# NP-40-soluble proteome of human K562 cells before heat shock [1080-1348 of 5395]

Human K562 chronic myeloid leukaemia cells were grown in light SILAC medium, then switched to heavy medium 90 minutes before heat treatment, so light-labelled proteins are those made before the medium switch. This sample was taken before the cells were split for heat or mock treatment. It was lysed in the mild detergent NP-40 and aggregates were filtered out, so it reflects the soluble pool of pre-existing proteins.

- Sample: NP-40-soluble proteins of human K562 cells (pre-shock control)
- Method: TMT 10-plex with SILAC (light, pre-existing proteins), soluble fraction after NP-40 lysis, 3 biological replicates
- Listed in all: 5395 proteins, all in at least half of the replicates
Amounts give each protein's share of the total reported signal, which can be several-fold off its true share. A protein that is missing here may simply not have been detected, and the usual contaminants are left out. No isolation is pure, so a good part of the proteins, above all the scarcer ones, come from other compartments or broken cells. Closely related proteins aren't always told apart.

1080. PML | 250 ppm
1081. PTPN23 | 250 ppm, known location: nucleus and cytoplasm
1082. AP3D1 | 250 ppm, known location: cytoplasm and Golgi
1083. PRP4K | 250 ppm, known location: nucleus and chromosome
1084. HMGA1 | 250 ppm, known location: nucleus and chromosome
1085. TOMM34 | 240 ppm, known location: cytoplasm and mitochondrion
1086. SNX9 | 240 ppm
1087. HNRNPH1 | 240 ppm
1088. NSDHL | 240 ppm, known location: endoplasmic reticulum and lipid droplet
1089. MTHFD2 | 240 ppm, known location: mitochondrion
1090. UBE2K | 240 ppm, known location: cytoplasm
1091. OGDH | 240 ppm
1092. IGF2BP2 | 240 ppm
1093. ELP1 | 240 ppm, known location: cytoplasm and nucleus
1094. NUF2 | 240 ppm, known location: nucleus and chromosome
1095. NUP107 | 240 ppm, known location: nucleus and nuclear pore complex
1096. TSNAX | 240 ppm, known location: cytoplasm and perinuclear region
1097. ATP5PD | 240 ppm, known location: mitochondrion
1098. MDC1 | 240 ppm, known location: nucleus and chromosome
1099. WASF2 | 240 ppm, known location: cytoplasm and cytoskeleton
1100. GATAD2A | 240 ppm, known location: nucleus and chromosome
1101. SPAG5 | 240 ppm, known location: cytoplasm and cytoskeleton
1102. FXR1 | 240 ppm, known location: cytoplasm and cytoplasmic ribonucleoprotein granule
1103. DBNL | 240 ppm
1104. CDC37 | 240 ppm, known location: cytoplasm
1105. EIF3D | 240 ppm, known location: cytoplasm
1106. RPS13 | 240 ppm
1107. ZNF622 | 240 ppm, known location: cytoplasm and nucleus
1108. PNO1 | 240 ppm, known location: nucleus and nucleolus
1109. UPF2 | 240 ppm, known location: cytoplasm and perinuclear region
1110. XRN2 | 240 ppm, known location: nucleus and nucleolus
1111. TIPRL | 240 ppm, known location: cytoplasm
1112. NOSIP | 240 ppm, known location: cytoplasm and nucleus
1113. ATL3 | 240 ppm, known location: endoplasmic reticulum
1114. RANBP9 | 240 ppm, known location: cytoplasm and nucleus
1115. SNX1 | 240 ppm, known location: endosome membrane and Golgi
1116. CSNK2A2 | 240 ppm, known location: nucleus and cytoplasm
1117. UQCRFS1 | 240 ppm, known location: mitochondrion
1118. NAA10 | 240 ppm, known location: cytoplasm and nucleus
1119. CCDC6 | 240 ppm, known location: cytoplasm and cytoskeleton
1120. DDI2 | 240 ppm, known location: cytoplasm and cytosol
1121. ATXN10 | 240 ppm, known location: cytoplasm and perinuclear region
1122. ARFGAP1 | 240 ppm, known location: cytoplasm and Golgi
1123. ARMC6 | 240 ppm
1124. VAPB | 240 ppm, known location: endoplasmic reticulum
1125. M6PR | 240 ppm, known location: lysosome
1126. RPL23A | 240 ppm
1127. LIMA1 | 240 ppm, known location: cytoplasm and cell junction
1128. CHID1 | 240 ppm, known location: secreted and lysosome
1129. DBN1 | 230 ppm, known location: cytoplasm and cell projection
1130. PGAM5 | 230 ppm, known location: mitochondrion
1131. TSN | 230 ppm
1132. SLC25A24 | 230 ppm, known location: mitochondrion
1133. USP47 | 230 ppm, known location: cytoplasm
1134. BOD1L1 | 230 ppm, known location: chromosome
1135. RPL23 | 230 ppm, known location: cytoplasm
1136. CSK | 230 ppm, known location: cytoplasm and cell membrane
1137. OGA | 230 ppm, known location: nucleus and cytoplasm
1138. TPT1 | 230 ppm, known location: cytoplasm
1139. SPTLC1 | 230 ppm, known location: endoplasmic reticulum
1140. SLC27A2 | 230 ppm, known location: endoplasmic reticulum and peroxisome
1141. TBL2 | 230 ppm
1142. CAPG | 230 ppm, known location: nucleus and cytoplasm
1143. SRRM1 | 230 ppm
1144. NIBAN2 | 230 ppm, known location: cytoplasm and cytosol
1145. TRMT10C | 230 ppm, known location: mitochondrion
1146. ARGLU1 | 230 ppm, known location: nucleus and chromosome
1147. NEMF | 230 ppm
1148. TMX1 | 230 ppm, known location: endoplasmic reticulum and mitochondrion
1149. CWC22 | 230 ppm
1150. NKRF | 230 ppm, known location: nucleus and nucleolus
1151. ESD | 230 ppm, known location: cytoplasm and cytoplasmic vesicle
1152. DYNC1I2 | 230 ppm, known location: cytoplasm and cytoskeleton
1153. SPCS2 | 230 ppm
1154. ATAD3A | 230 ppm, known location: mitochondrion
1155. BUB1B | 230 ppm, known location: cytoplasm and nucleus
1156. CTBP1 | 230 ppm, known location: cytoplasm and nucleus
1157. DLGAP5 | 230 ppm, known location: nucleus and cytoplasm
1158. CORO1A | 230 ppm, known location: cytoplasm and cytoskeleton
1159. ANAPC7 | 230 ppm, known location: cytoplasm and cytoskeleton
1160. PLCG1 | 230 ppm, known location: cell projection and lamellipodium
1161. TBCA | 230 ppm
1162. PSMB6 | 230 ppm, known location: cytoplasm and nucleus
1163. PRIM2 | 230 ppm
1164. PEBP1 | 230 ppm, known location: cytoplasm
1165. DTYMK | 230 ppm
1166. PFKL | 230 ppm, known location: cytoplasm
1167. LSG1 | 230 ppm, known location: cytoplasm and endoplasmic reticulum
1168. PYCR2 | 230 ppm
1169. MAP2K1 | 230 ppm, known location: cytoplasm and cytoskeleton
1170. ZRANB2 | 230 ppm
1171. CTR9 | 230 ppm, known location: nucleus
1172. TOP2A | 230 ppm, known location: cytoplasm and nucleus
1173. EXOC4 | 230 ppm, known location: midbody and midbody ring
1174. DNAJB4 | 230 ppm, known location: cytoplasm and cell membrane
1175. CLPB | 230 ppm, known location: mitochondrion
1176. KIFC1 | 230 ppm, known location: nucleus and cytoplasm
1177. RBBP5 | 230 ppm, known location: nucleus
1178. USP8 | 230 ppm, known location: cytoplasm and nucleus
1179. RPS17 | 230 ppm
1180. RPL18 | 230 ppm
1181. NDUFS1 | 220 ppm, known location: mitochondrion
1182. ACTL6A | 220 ppm, known location: nucleus
1183. PPOX | 220 ppm, known location: mitochondrion
1184. SCRIB | 220 ppm
1185. TPM4 | 220 ppm
1186. NCBP1 | 220 ppm, known location: nucleus and cytoplasm
1187. THUMPD3 | 220 ppm, known location: cytoplasm
1188. MLH1 | 220 ppm, known location: nucleus and chromosome
1189. LYPLA2 | 220 ppm, known location: cytoplasm
1190. RPL7A | 220 ppm, known location: cytoplasm
1191. CAPN2 | 220 ppm, known location: cytoplasm and cell membrane
1192. TBC1D15 | 220 ppm, known location: cytoplasm
1193. BRD4 | 220 ppm, known location: nucleus and chromosome
1194. SOD2 | 220 ppm
1195. BAZ1A | 220 ppm, known location: nucleus
1196. PCF11 | 220 ppm, known location: nucleus
1197. NELFB | 220 ppm, known location: nucleus
1198. PRKACA | 220 ppm, known location: cytoplasm and cell membrane
1199. MYO18A | 220 ppm
1200. ZW10 | 220 ppm, known location: cytoplasm and endoplasmic reticulum
1201. CUL4B | 220 ppm
1202. TRA2A | 220 ppm, known location: nucleus
1203. NDUFV3 | 220 ppm, known location: mitochondrion
1204. RBM4 | 220 ppm, known location: nucleus and nucleolus
1205. SMARCAD1 | 220 ppm, known location: nucleus and chromosome
1206. TECR | 220 ppm, known location: endoplasmic reticulum
1207. TBCB | 220 ppm, known location: cytoplasm and cytoskeleton
1208. MT-CO2 | 220 ppm, known location: mitochondrion
1209. BROX | 220 ppm, known location: nucleus
1210. MAGED2 | 220 ppm
1211. SLC25A1 | 220 ppm, known location: mitochondrion
1212. EDF1 | 220 ppm, known location: cytoplasm and nucleus
1213. CLPX | 220 ppm, known location: mitochondrion
1214. RHEB | 220 ppm, known location: endomembrane system and lysosome
1215. CSNK2B | 220 ppm, known location: nucleus
1216. NUP58 | 220 ppm
1217. FIP1L1 | 220 ppm, known location: nucleus
1218. EFHD2 | 220 ppm, known location: membrane raft
1219. ZMYND8 | 220 ppm, known location: nucleus and chromosome
1220. MAPRE2 | 220 ppm, known location: cytoplasm and cytoskeleton
1221. POLDIP2 | 220 ppm
1222. BAIAP2 | 220 ppm
1223. TOMM40 | 220 ppm, known location: mitochondrion
1224. ATP1B3 | 220 ppm, known location: apical cell membrane and basolateral cell membrane
1225. PABPN1 | 220 ppm, known location: nucleus and cytoplasm
1226. NOP56 | 220 ppm, known location: nucleus and nucleolus
1227. AKR7A2 | 220 ppm
1228. THOC5 | 220 ppm, known location: nucleus and cytoplasm
1229. TMEM43 | 220 ppm, known location: endoplasmic reticulum and nucleus
1230. TRMT1 | 220 ppm, known location: mitochondrion and nucleus
1231. LTV1 | 220 ppm, known location: cytoplasm
1232. ESYT2 | 220 ppm
1233. UBE2N | 220 ppm, known location: nucleus and cytoplasm
1234. AGK | 220 ppm, known location: mitochondrion
1235. NUP50 | 220 ppm, known location: nucleus and nuclear pore complex
1236. NPLOC4 | 220 ppm, known location: cytoplasm and cytosol
1237. CSNK2A1 | 210 ppm
1238. TMEM109 | 210 ppm, known location: nucleus and endoplasmic reticulum
1239. ACAP2 | 210 ppm, known location: cell membrane and endosome membrane
1240. PPP6R3 | 210 ppm
1241. AP1B1 | 210 ppm, known location: Golgi and cytoplasmic vesicle
1242. PMPCB | 210 ppm, known location: mitochondrion
1243. SHTN1 | 210 ppm, known location: perikaryon and cell projection
1244. HEXB | 210 ppm, known location: lysosome and cytoplasmic vesicle
1245. POLR1B | 210 ppm, known location: nucleus and nucleolus
1246. GTF2F2 | 210 ppm, known location: nucleus
1247. GORASP2 | 210 ppm, known location: Golgi and endoplasmic reticulum
1248. ISOC1 | 210 ppm
1249. CCDC88A | 210 ppm, known location: cell membrane and cytoplasm
1250. RPL11 | 210 ppm, known location: nucleus and nucleolus
1251. RHOA | 210 ppm, known location: cell membrane and cytoplasm
1252. HSD17B11 | 210 ppm
1253. CDC23 | 210 ppm
1254. PTGES2 | 210 ppm, known location: Golgi and cytoplasm
1255. PRKAA1 | 210 ppm, known location: cytoplasm and nucleus
1256. PC | 210 ppm, known location: mitochondrion
1257. ARHGDIB | 210 ppm
1258. PSME2 | 210 ppm
1259. PSMA2 | 210 ppm
1260. MMS19 | 210 ppm, known location: nucleus and cytoplasm
1261. MRE11 | 210 ppm, seen in 2 of 3, known location: nucleus and chromosome
1262. LYPLA1 | 210 ppm
1263. SEC23IP | 210 ppm, known location: cytoplasmic vesicle and copii-coated vesicle membrane
1264. SAMSN1 | 210 ppm, known location: nucleus and cytoplasm
1265. PRKAR2A | 210 ppm, known location: cytoplasm and cell membrane
1266. HLTF | 210 ppm
1267. BICD2 | 210 ppm, known location: Golgi and cytoplasm
1268. MRI1 | 210 ppm, known location: nucleus and cytoplasm
1269. SAP18 | 210 ppm, known location: nucleus and cytoplasm
1270. POLA1 | 210 ppm
1271. DDX19A | 210 ppm
1272. UBLCP1 | 210 ppm, known location: nucleus
1273. PACSIN2 | 210 ppm, known location: cytoplasm and cytoskeleton
1274. ZPR1 | 210 ppm, known location: nucleus and nucleolus
1275. RAB27A | 210 ppm
1276. RPL24 | 210 ppm
1277. TRAF2 | 210 ppm, known location: cytoplasm
1278. MAP2K2 | 210 ppm, known location: cytoplasm and membrane
1279. CDC16 | 210 ppm, known location: cytoplasm and cytoskeleton
1280. CNBP | 210 ppm, known location: nucleus and cytoplasm
1281. DCXR | 210 ppm
1282. RBM6 | 210 ppm, known location: nucleus
1283. SBNO1 | 210 ppm, known location: nucleus
1284. PTBP1 | 210 ppm
1285. KIAA1524 | 210 ppm
1286. SMARCD2 | 210 ppm
1287. ARID1A | 210 ppm, known location: nucleus
1288. SRP9 | 210 ppm, known location: cytoplasm
1289. HIVEP1 | 210 ppm
1290. EIF2D | 200 ppm, known location: cytoplasm
1291. GEMIN4 | 200 ppm
1292. PDXK | 200 ppm, known location: cytoplasm and cytosol
1293. EIF2B4 | 200 ppm, known location: cytoplasm and cytosol
1294. SEC13 | 200 ppm
1295. SDHB | 200 ppm, known location: mitochondrion
1296. SON | 200 ppm, known location: nucleus
1297. QPRT | 200 ppm
1298. RAB3GAP1 | 200 ppm, known location: cytoplasm and endoplasmic reticulum
1299. RHOG | 200 ppm, known location: cell membrane
1300. HMOX2 | 200 ppm
1301. PAXBP1 | 200 ppm, known location: nucleus
1302. NAA25 | 200 ppm, known location: cytoplasm
1303. CSTF1 | 200 ppm, known location: nucleus
1304. TOR1AIP1 | 200 ppm, known location: nucleus
1305. UMPS | 200 ppm
1306. WDR82 | 200 ppm, known location: nucleus and chromosome
1307. CDK5 | 200 ppm, known location: cytoplasm and nucleus
1308. RPL34 | 200 ppm, known location: cytoplasm and cytosol
1309. RPL13 | 200 ppm, known location: cytoplasm
1310. IMPDH1 | 200 ppm
1311. RPL26 | 200 ppm, seen in 2 of 3, known location: cytoplasm
1312. PHF6 | 200 ppm
1313. UQCRC1 | 200 ppm, known location: mitochondrion
1314. SLC25A6 | 200 ppm, known location: mitochondrion and membrane
1315. TFB2M | 200 ppm, known location: mitochondrion
1316. UBE2G2 | 200 ppm, known location: endoplasmic reticulum and lipid droplet
1317. SCP2 | 200 ppm, known location: peroxisome and cytoplasm
1318. KIF7 | 200 ppm, known location: cell projection and cilium
1319. NDUFA10 | 200 ppm
1320. PLAA | 200 ppm, known location: nucleus and cytoplasm
1321. TPM1 | 200 ppm
1322. CSTF3 | 200 ppm, known location: nucleus
1323. FABP5 | 200 ppm, known location: cytoplasm and nucleus
1324. NCOA5 | 200 ppm, known location: nucleus
1325. DNAJC9 | 200 ppm, known location: nucleus and cytoplasm
1326. MCCC2 | 200 ppm, known location: mitochondrion
1327. CDK6 | 200 ppm, known location: cytoplasm and nucleus
1328. GNPDA1 | 200 ppm, known location: cytoplasm
1329. TMOD3 | 200 ppm, known location: cytoplasm and cytoskeleton
1330. C1QBP | 200 ppm, known location: mitochondrion and nucleus
1331. VPS29 | 200 ppm
1332. RPS28 | 200 ppm, known location: cytoplasm and cytosol
1333. TMEM214 | 200 ppm, known location: endoplasmic reticulum
1334. CAPZA1 | 200 ppm, known location: cytoplasm and cytoskeleton
1335. RRP12 | 200 ppm, known location: nucleus and nucleolus
1336. OSBPL8 | 200 ppm, known location: endoplasmic reticulum and nucleus
1337. PRKAR2B | 200 ppm, known location: cytoplasm and cell membrane
1338. DHFR | 200 ppm, known location: mitochondrion and cytoplasm
1339. NIPBL | 200 ppm, known location: nucleus and chromosome
1340. SF3A2 | 200 ppm, known location: nucleus
1341. SEC22B | 200 ppm, known location: endoplasmic reticulum and Golgi
1342. SUCLG1 | 200 ppm, known location: mitochondrion
1343. GCC2 | 200 ppm, known location: cytoplasm and Golgi
1344. YBX1 | 200 ppm, known location: cytoplasm and nucleus
1345. MRPS22 | 200 ppm
1346. NLRP2 | 200 ppm
1347. DPH5 | 200 ppm
1348. ELOB | 190 ppm, seen in 2 of 3, known location: nucleus